## Bordetella pertussis BP3865, Response regulator protein [Q7VSR3]

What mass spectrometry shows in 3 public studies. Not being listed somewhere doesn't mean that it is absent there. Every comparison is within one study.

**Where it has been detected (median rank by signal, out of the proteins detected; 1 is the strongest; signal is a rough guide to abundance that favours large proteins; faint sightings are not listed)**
  cultured cells  #920 of 1900 (2 studies, 860 to 970)

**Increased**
  Bordetella pertussis Tohama I bacterial cells grown in Stainer-Scholte medium; JN1 rplN 5'-UTR mutant vs wild type: 1.8× (n=3)

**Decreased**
  Bordetella pertussis Tohama I cultured in Steiner-Scholte medium; hfq deletion vs wild type, both in iron-depleted medium: quantified only in WT iron-depleted (n=4)
  Bordetella pertussis Tohama I cultured in Steiner-Scholte medium; iron-depleted vs iron-replete medium, hfq mutant: quantified only in hfq mutant iron-replete (n=4)